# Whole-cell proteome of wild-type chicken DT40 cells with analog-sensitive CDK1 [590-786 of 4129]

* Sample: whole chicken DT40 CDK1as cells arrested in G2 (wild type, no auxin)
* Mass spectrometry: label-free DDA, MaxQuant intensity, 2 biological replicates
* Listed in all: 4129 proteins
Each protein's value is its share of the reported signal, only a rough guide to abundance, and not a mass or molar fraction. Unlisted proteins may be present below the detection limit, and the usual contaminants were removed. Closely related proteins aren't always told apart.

* XPOT, Exportin-T [E1C593] | 0.027%
* SEC31A, Protein transport protein Sec31A [Q5F3X8] | 0.027%
* CYB5A, Cytochrome b5 [P00174] | 0.027%
* AIMP1, Aminoacyl tRNA synthetase complex interacting multifunctional protein 1 [A0A8V0XU23] | 0.027%
* EIF4A3, Eukaryotic initiation factor 4A-III [Q5ZM36] | 0.027%
* TUBA1A, Tubulin alpha 1a [A0A8V0ZZM1] | 0.027%
* ACAD9, Acyl-CoA dehydrogenase family member 9 [F1NEF6] | 0.027%
* EIF1AX, Eukaryotic translation initiation factor 4C [A0A8V0XB11] | 0.027%
* ATP5O, ATP synthase subunit O, mitochondrial [A0A8V0Y9X9] | 0.027%
* SCD, stearoyl-CoA 9-desaturase [A0A8V0ZAB5] | 0.026%
* LYPLA2, palmitoyl-protein hydrolase [A0A8V0YRM3] | 0.026%
* ARPC2, Arp2/3 complex 34 kDa subunit [A0A8V0Z9S5] | 0.026%
* TOMM70, Translocase of outer mitochondrial membrane 70 [F1NNH9] | 0.026%
* PSMA2, Proteasome subunit alpha 2 [A0A8V0Y2L2] | 0.026%
* SAR1B, GTP-binding protein SAR1b [A0A8V0YCZ5] | 0.026%
* RHOC, Rho-related GTP-binding protein RhoC [Q9PSX7] | 0.026%
* ACTR1A, Alpha-centractin [A0A8V0Z7A0] | 0.026%
* VDAC3, Voltage-dependent anion-selective channel protein 3 [A0A8V0Z4P3] | 0.026%
* DLD, Dihydrolipoyl dehydrogenase [A0A8V0Y1C8] | 0.026%
* PSPC1, Paraspeckle component 1 [Q5ZK88] | 0.026%
* AURKB, Aurora kinase [A0A8V0YCY4] | 0.026%
* IRF4, Interferon regulatory factor 4 [A0A8V0Y4X6] | 0.026%
* PRKAR1A, cAMP-dependent protein kinase type I-alpha regulatory subunit [Q5ZM91] | 0.025%
* STX7, Syntaxin-7 [Q5ZMP2] | 0.025%
* COPB2, Coatomer subunit beta [A0A8V1A960] | 0.025%
* LOC100859276, RNA binding motif protein 4B [A0A8V0X364] | 0.025%
* HDAC1, Histone deacetylase 1 [P56517] | 0.025%
* UBE2V1, Ubiquitin-conjugating enzyme E2 variant 1 [Q90879] | 0.025%
* PFN2, Profilin [A0A8V0X163] | 0.025%
* GRSF1, G-rich RNA sequence binding factor 1 [A0A8V0XM09] | 0.025%
* GTPBP4, GTP binding protein 4 [A0A8V0XI23] | 0.025%
* DEK, DEK proto-onco [A0A8V0Y1P8] | 0.025%
* SLC25A3, Solute carrier family 25 member 3 [A0A8V0Y9K6] | 0.025%
* TSN, Translin [P79769] | 0.025%
* MCMBP, Mini-chromosome maintenance complex-binding protein [Q5ZJV4] | 0.025%
* HMGB2, High mobility group protein B2 [P26584] | 0.025%
* PSMD6, 26S proteasome non-ATPase regulatory subunit 6 [A0A8V0Z6E1] | 0.025%
* NUF2, Kinetochore protein Nuf2 [Q76I90] | 0.025%
* USP7, Ubiquitin carboxyl-terminal hydrolase 7 [Q6U7I1] | 0.025%
* NDUFA4, Cytochrome c oxidase subunit NDUFA4 [R4GGZ2] | 0.025%
* SMARCA5, SWI/SNF related, matrix associated, actin dependent regulator of chromatin, subfamily a, member 5 [A0A8V0Y5Z2] | 0.025%
* UBAP2L, Ubiquitin associated protein 2 like [H9L3J8] | 0.025%
* GLRX3, Glutaredoxin 3 [A0A8V0X242] | 0.025%
* SNRPE, Small nuclear ribonucleoprotein E [P62303] | 0.025%
* SRSF2, Serine/arginine-rich splicing factor 2 [P30352] | 0.024%
* NUP133, Nucleoporin 133 [A0A8V0Y4X5] | 0.024%
* TOP2B, DNA topoisomerase 2-beta [O42131] | 0.024%
* TTLL12, Tubulin tyrosine ligase like 12 [A0A8V0YBT4] | 0.024%
* NT5C2, Cytosolic purine 5'-nucleotidase [Q5ZIZ4] | 0.024%
* WDR43, WD repeat domain 43 [A0A8V0Z9V2] | 0.024%
* GNB1, Guanine nucleotide-binding protein G(I)/G(S)/G(T) subunit beta-1 [A0A8V0ZD90] | 0.024%
* SEPTIN5, Septin [A0A8V1A040] | 0.024%
* CBX3, Chromobox 3 [A0A8V0XDL0] | 0.024%
* RBM14, RNA binding motif protein 14 [A0A8V0X366] | 0.024%
* ACTN4, Alpha-actinin-4 [Q90734] | 0.024%
* HELLS, Helicase, lymphoid specific [A0A8V0ZLT5] | 0.024%
* BTF3, Transcription factor BTF3 [A0A8V0Y729] | 0.023%
* DNAJB1, DnaJ heat shock protein family (Hsp40) member B1 [A0A3Q2UAA1] | 0.023%
* PSMD5, 26S proteasome non-ATPase regulatory subunit 5 [A0A8V1AGU4] | 0.023%
* DNPEP, Aspartyl aminopeptidase [A0A8V0ZCX8] | 0.023%
* MTHFD2, Bifunctional methylenetetrahydrofolate dehydrogenase/cyclohydrolase, mitochondrial [Q5ZKA5] | 0.023%
* NHERF1, Na(+)/H(+) exchange regulatory cofactor NHE-RF1 [Q5ZM14] | 0.023%
* MYO1G, Unconventional myosin-Ig [Q5ZMC2] | 0.023%
* OGFOD1, Prolyl 3-hydroxylase OGFOD1 [F1NBM0] | 0.023%
* NUP155, Nucleoporin 155 [F1NPS0] | 0.023%
* ACAT1, acetyl-CoA C-acetyltransferase [A0A8V0XE68] | 0.023%
* PRPSAP2, Phosphoribosyl pyrophosphate synthase-associated protein 2 [Q5ZL26] | 0.023%
* WDR77, Methylosome protein WDR77 [A0A8V1AGY5] | 0.023%
* TALDO1, Transaldolase [A0A1D5PC23] | 0.023%
* RFC5, Replication factor C subunit 5 [A0A8V0X773] | 0.023%
* ACP1, Low molecular weight phosphotyrosine protein phosphatase [Q5ZKG5] | 0.023%
* KIF20A, Kinesin-like protein [A0A8V0Y8C8] | 0.023%
* COPG2, Coatomer subunit gamma [A0A8V0XLV1] | 0.023%
* ZNF326, DBIRD complex subunit ZNF326 [Q5ZJ02] | 0.023%
* FKBP3, peptidylprolyl isomerase [A0A8V0YZ11] | 0.022%
* RBM12, RNA binding motif protein 12 [A0A1D5PFX6] | 0.022%
* RBMXL1, RNA binding motif protein, X-linked like 1 [F1NZD3] | 0.022%
* EIF4B, Eukaryotic translation initiation factor 4B [A0A8V0ZQ22] | 0.022%
* A0A8V0X950, rRNA 2-O-methyltransferase fibrillarin | 0.022%
* TP53, Cellular tumor antigen p53 [P10360] | 0.022%
* EIF2A, Eukaryotic translation initiation factor 2A [Q5ZKC1] | 0.022%
* MVK, Mevalonate kinase [A0A8V0ZEQ7] | 0.022%
* KCNAB2, Voltage-gated potassium channel subunit beta-2 [A0A8V0ZHH6] | 0.022%
* COX6A1, Cytochrome c oxidase subunit [A0A8V0ZC01] | 0.022%
* THRAP3, Thyroid hormone receptor associated protein 3 [F1NY54] | 0.022%
* CCAR1, Cell division cycle and apoptosis regulator 1 [A0A8V0ZTK7] | 0.022%
* RPA2, Replication factor A protein 2 [A0A8V0YNM4] | 0.022%
* TRIP12, E3 ubiquitin-protein ligase [A0A8V0ZV74] | 0.022%
* BLNK, B-cell linker protein [Q9YGC1] | 0.022%
* GTPBP10, GTP-binding protein 10 [A0A8V0XDK6] | 0.022%
* AKR1A1, Aldo-keto reductase family 1 member A1 [Q5ZK84] | 0.022%
* VRK1, VRK serine/threonine kinase 1 [A0A8V0YTL9] | 0.022%
* ERP44, Endoplasmic reticulum protein 44 [A0A8V0XZJ3] | 0.022%
* WDFY4, WDFY family member 4 [A0A8V0Z5Y1] | 0.022%
* GNAI2, Guanine nucleotide-binding protein G(i) subunit alpha-2 [P50147] | 0.022%
* ATAD3B, ATPase family AAA domain containing 3A [A0A8V0ZA27] | 0.022%
* UBA3, NEDD8-activating enzyme E1 catalytic subunit [A0A8V0ZJ11] | 0.022%
* GART, Trifunctional purine biosynthetic protein adenosine-3 [P21872] | 0.021%
* AKR1B1, Aldo-keto reductase family 1 member B1 [A0A8V0YJV4] | 0.021%
* GLS2, glutaminase [A0A8V0YM08] | 0.021%
* BTF3L4, Transcription factor BTF3 homolog 4 [Q5ZJG3] | 0.021%
* EIF3H, Eukaryotic translation initiation factor 3 subunit H [Q5ZLE6] | 0.021%
* SEC22B, Vesicle-trafficking protein SEC22b [Q5ZJW4] | 0.021%
* IRF8, Interferon regulatory factor 8 [Q90871] | 0.021%
* P32882, Tubulin beta-2 chain | 0.021%
* CEBPZ, CCAAT/enhancer binding protein zeta [A0A1D5PEJ1] | 0.021%
* EPHX1L, Epoxide hydrolase 1 [E1C7F4] | 0.021%
* RPL35A, Large ribosomal subunit protein eL33 [A0A8V0YS29] | 0.021%
* APRT, adenine phosphoribosyltransferase [A0A8V0XQ57] | 0.021%
* DDB1, DNA damage-binding protein 1 [Q805F9] | 0.021%
* FMNL1, Formin like 1 [A0A8V0ZV84] | 0.021%
* RPS21, Ribosomal protein S21 [A0A8V0ZC45] | 0.021%
* ECI1, Enoyl-CoA delta isomerase 1 [A0A8V0YYX3] | 0.021%
* TNPO3, Transportin 3 [A0A8V0XRY4] | 0.021%
* NASP, Nuclear autoantigenic sperm protein [A0A8V1A5R8] | 0.021%
* SPAG5, Sperm-associated antigen 5 [A0A8V1AGN1] | 0.021%
* XPNPEP1, X-prolyl aminopeptidase 1 [A0A8V0ZD89] | 0.021%
* NOC2L, Nucleolar complex protein 2 homolog [A0A8V0YTE9] | 0.021%
* NUMA1, Nuclear mitotic apparatus protein 1 [A0A8V0XFM5] | 0.021%
* HPF1, Histone PARylation factor 1 [A0A8V0Y6A5] | 0.021%
* NUP98, Nuclear pore complex protein Nup98-Nup96 [A0A8V0XI70] | 0.021%
* COPS4, COP9 signalosome complex subunit 4 [A0A8V0XKL6] | 0.021%
* PAPSS1, 3-phosphoadenosine 5-phosphosulfate synthase 1 [A0A8V0XTM2] | 0.02%
* P09987, Histone H1 | 0.02%
* EDC4, Enhancer of mRNA-decapping protein 4 [A0A1D5P1Q3] | 0.02%
* CDC5L, Cell division cycle 5 like [A0A8V0XY25] | 0.02%
* FMO4, Proline rich coiled-coil 2C [A0A8V0YP40] | 0.02%
* SNRPB2, Small nuclear ribonucleoprotein polypeptide B2 [A0A8V0Z968] | 0.02%
* EIF4E, Eukaryotic translation initiation factor 4E [A0A8V0XMZ0] | 0.02%
* LOC107051471, FERM domain containing kindlin 3 [A0A8V0X5F9] | 0.02%
* TCEA1, Transcription elongation factor [A0A8V0XD38] | 0.02%
* MYL6, Myosin, light chain 6, alkali, smooth muscle and non-muscle [A0A8V1A2T1] | 0.02%
* COPS2, COP9 signalosome complex subunit 2 [E1C3U6] | 0.02%
* TBCD, Tubulin-specific chaperone D [A0A8V1ANP8] | 0.02%
* PMPCA, Peptidase, mitochondrial processing alpha subunit [A0A8V1AJI3] | 0.02%
* LSP1P1, Lymphocyte-specific protein 1 pseudo 1 [A0A8V1A0S3] | 0.02%
* VAPA, Vesicle-associated membrane protein-associated protein A [A0A8V0X9V1] | 0.02%
* BNAS1, BASH/BLNK N-terminal associated protein 1 [Q25QX5] | 0.02%
* ARF4, ADP-ribosylation factor 4 [A0A8V1A1Y1] | 0.02%
* PDHB, Pyruvate dehydrogenase E1 component subunit beta [A0A1D5P1U2] | 0.02%
* UGDH, UDP-glucose 6-dehydrogenase [Q5F3T9] | 0.02%
* TCERG1, Transcription elongation regulator 1 [A0A8V0YLI3] | 0.02%
* XPO4, Exportin-4 [Q5ZMR9] | 0.02%
* LOC107051197, Peter pan homolog [A0A8V0X785] | 0.019%
* DHODH, Dihydroorotate dehydrogenase (quinone), mitochondrial [A0A8V0XXT5] | 0.019%
* HAT1, Histone acetyltransferase type B catalytic subunit [F1P5A3] | 0.019%
* PDHA2, Pyruvate dehydrogenase E1 component subunit alpha [A0A1D5PEH3] | 0.019%
* UQCRQ, Cytochrome b-c1 complex subunit 8 [A0A8V0YKZ1] | 0.019%
* SSR1, Translocon-associated protein subunit alpha [A0A8V0Y4P5] | 0.019%
* DPYSL2, Dihydropyrimidinase-related protein 2 [Q90635] | 0.019%
* LRRC59, Leucine-rich repeat-containing protein 59 [Q5F334] | 0.019%
* RDX, Radixin [Q9PU45] | 0.019%
* USP9Y, ubiquitinyl hydrolase 1 [E1BWJ5] | 0.019%
* EIF1, Eukaryotic translation initiation factor 1 [P51971] | 0.019%
* TRIP13, Pachytene checkpoint protein 2 homolog [E1C6Q1] | 0.019%
* UBR5, Ubiquitin protein ligase E3 component n-recognin 5 [A0A8V0YDJ7] | 0.019%
* CUL1, Cullin 1 [A0A8V0Y5T3] | 0.019%
* DBNL, Drebrin like [A0A8V0Z2V6] | 0.019%
* SNRPGP15, Small nuclear ribonucleoprotein G [E1C8V9] | 0.019%
* ARPC3, Actin-related protein 2/3 complex subunit 3 [A0A8V1A3U0] | 0.019%
* RRP1B, Ribosomal RNA processing 1B [A0A8V0YF84] | 0.019%
* STOML2, Stomatin like 2 [A0A8V0YBI3] | 0.019%
* NDUFS1, NADH-ubiquinone oxidoreductase 75 kDa subunit, mitochondrial [A0A8V1AA37] | 0.019%
* CHORDC1, Cysteine and histidine-rich domain-containing protein 1 [Q5ZML4] | 0.019%
* RPF2, Ribosome production factor 2 homolog [A0A1D5PVA3] | 0.019%
* RASAL3, RAS protein activator like 3 [A0A8V0XAM2] | 0.019%
* LOC419429, Tyrosine-protein phosphatase non-receptor type [A0A8V0ZLS3] | 0.019%
* MOCS3, Adenylyltransferase and sulfurtransferase MOCS3 [E1C3M4] | 0.019%
* USO1, USO1 vesicle transport factor [A0A8V0XD01] | 0.019%
* ELAVL1, ELAV-like protein [A0A8V1AJ77] | 0.019%
* XPO6, Exportin 6 [A0A8V0Z5T8] | 0.019%
* SYK, Tyrosine-protein kinase SYK [F1N9Y5] | 0.019%
* NDC80, Kinetochore protein NDC80 homolog [Q76I89] | 0.019%
* DIS3, DIS3 homolog, exosome endoribonuclease and 3-5 exoribonuclease [A0A8V0X405] | 0.019%
* DYNLL2, Dynein light chain LC8-type 2 [A0A8V1AGI0] | 0.018%
* DDX46, ATP-dependent RNA helicase [E1BSC0] | 0.018%
* PRDX6, Peroxiredoxin-6 [Q5ZJF4] | 0.018%
* PRKCB, Protein kinase C [A0A1D5PUY5] | 0.018%
* AP1B1, AP complex subunit beta [A0A8V0X519] | 0.018%
* UHRF1, E3 ubiquitin-protein ligase UHRF [A0A8V1AJ28] | 0.018%
* TUBG1, Tubulin gamma chain [A0A8V0ZQB5] | 0.018%
* CLASP2, Cytoplasmic linker associated protein 2 [A0A8V0Z5A1] | 0.018%
* ELOB, Elongin B [A0A8V0XCN3] | 0.018%
* PRPF4, Pre-mRNA processing factor 4 [A0A8V1AGK5] | 0.018%
* CPSF6, Cleavage and polyadenylation specificity factor subunit 6 [Q5ZL34] | 0.018%
* STAU2, Double-stranded RNA-binding protein Staufen homolog 2 [A0A8V0XED3] | 0.018%
* NAMPTP1, Nicotinamide phosphoribosyltransferase [A0A8V0Y502] | 0.018%
* SEC13, Protein SEC13 homolog [A0A8V0ZWR5] | 0.018%
* CTU2, Cytoplasmic tRNA 2-thiolation protein 2 [A0A3Q2U523] | 0.018%
* NADB-LER2, NADB-LER2 [E1BUD0] | 0.018%
* METAP2, Methionine aminopeptidase 2 [A0A8V0YJE7] | 0.018%
* PTCD3, Small ribosomal subunit protein mS39 [A0A8V0YWH6] | 0.018%
* A0A8V0X7S3, Eukaryotic translation initiation factor 3 subunit C N-terminal domain-containing protein | 0.018%
* LARP1, La ribonucleoprotein 1, translational regulator [A0A8V0Z015] | 0.018%
* COX5A, Cytochrome c oxidase subunit 5A, mitochondrial [A0A8V0ZU95] | 0.018%
* CMPK, UMP-CMP kinase [Q5ZKE7] | 0.018%
* HECTD1, E3 ubiquitin-protein ligase [A0A8V0XV28] | 0.018%